**LOC_Os03g39000, Inositol-1-monophosphatase in Oryza sativa**

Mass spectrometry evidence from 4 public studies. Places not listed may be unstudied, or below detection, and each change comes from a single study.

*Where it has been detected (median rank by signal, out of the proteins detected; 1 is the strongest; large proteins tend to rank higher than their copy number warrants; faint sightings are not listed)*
* anther	no. 340 of 1700 (1 study)
* leaf (Oryza sativa with Magnaporthe oryzae)	no. 1000 of 2300 (1 study)
* leaf	no. 1700 of 4500 (2 studies, 1600 to 1800)
* shoot	no. 1900 of 4300 (1 study)
* shoot (Oryza sativa with Rhizoctonia solani)	no. 2000 of 4300 (1 study)